# Glycine max ADF1, Actin depolymerizing factor 1 [C6SVF1]

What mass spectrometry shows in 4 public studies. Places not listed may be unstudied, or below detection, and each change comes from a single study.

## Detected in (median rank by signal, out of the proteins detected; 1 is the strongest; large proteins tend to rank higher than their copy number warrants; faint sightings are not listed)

radicle; rank 180 of 3100 (1 study)
root; rank 280 of 5500 (1 study)
miso (microbial community with Glycine max); rank 320 of 1200 (1 study)
tofu; rank 430 of 1300 (1 study)
leaf (Glycine max with Tetranychus urticae); rank 450 of 840 (1 study)
leaf; rank 510 of 850 (1 study)
tempeh (microbial community with Glycine max); rank 640 of 1100 (1 study)